# SPTBN1 Spectrin beta chain, Sus scrofa

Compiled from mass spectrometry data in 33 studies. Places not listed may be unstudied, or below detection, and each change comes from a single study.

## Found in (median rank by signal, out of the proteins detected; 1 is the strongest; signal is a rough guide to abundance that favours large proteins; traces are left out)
caudate nucleus — #15 of 5100 (1 study)
cerebral cortex — #15 of 4600 (1 study)
endometrium — #18 of 5100 (1 study)
airway leukocytes — #19 of 2400 (1 study)
lung lower lobe — #27 of 3200 (1 study)
glomerulus — #19 of 1400 (1 study)
kidney — #33 of 3300 (1 study)
lung upper lobe — #33 of 2900 (1 study)
anterior pituitary cells — #69 of 6400 (1 study)
breast — #51 of 2200 (1 study)
heart — #48 of 1400 (1 study)
bladder urothelium — #31 of 490 (1 study)
lung — #110 of 4600 (1 study)
longissimus dorsi muscle — #120 of 5100 (1 study)
lung — #140 of 4200 (2 studies, 16 to 270)
cerebral cortex — #17 of 44 (1 study)
jejunum — #110 of 1300 (1 study)
jejunum (Sus scrofa domesticus with Porcine epidemic diarrhea virus) — #130 of 1300 (1 study)
small intestine submucosa — #130 of 1300 (1 study)
ileum — #220 of 3300 (1 study)
vocal fold — #160 of 1600 (1 study)
granulosa cells — #240 of 3100 (1 study)
heart left ventricle — #220 of 2400 (2 studies, 86 to 360)
pancreatic ductal organoids — #440 of 8300 (1 study)
cecum — #290 of 3500 (1 study)
jejunum — #330 of 3500 (1 study)
stomach fundus — #270 of 2400 (1 study)
pancreas — #510 of 6500 (2 studies, 480 to 550)
liver — #430 of 3700 (2 studies, 230 to 640)
artery — #340 of 2100 (1 study)
heart — #380 of 2400 (1 study)
stomach pylorus — #460 of 3000 (1 study)
distal colon — #490 of 3200 (1 study)
proximal colon — #560 of 3500 (1 study)
duodenum — #590 of 3500 (1 study)
skeletal muscle — #610 of 3000 (1 study)
fermented sausage (Sus scrofa with Lactococcus lactis) — #560 of 1900 (1 study)
oocytes — #870 of 1700 (1 study)

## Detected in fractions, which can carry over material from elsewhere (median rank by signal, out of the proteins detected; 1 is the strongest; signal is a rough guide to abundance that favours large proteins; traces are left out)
breast, decellularized extracellular matrix — #49 of 1300 (1 study)
liver, microsomes — #60 of 1600 (1 study)
artery, decellularized extracellular matrix — #210 of 2400 (1 study)
heart, extracellular matrix — #110 of 530 (1 study)
gastric parietal cells, stimulation-associated vesicles — #280 of 2400 (1 study)
gastric parietal cells, tubulovesicles — #350 of 2400 (1 study)
kidney, cytosol — #350 of 1600 (1 study)
liver, microsomes — #520 of 1800 (1 study)

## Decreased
longissimus dorsi muscle of large-body Lijiang pigs; 6 months vs 0 months old, large-body Lijiang pigs: 2.6× (n=3)
longissimus dorsi muscle of small-body Lijiang pigs; 6 months vs 0 months old, small-body Lijiang pigs: 2× (n=3)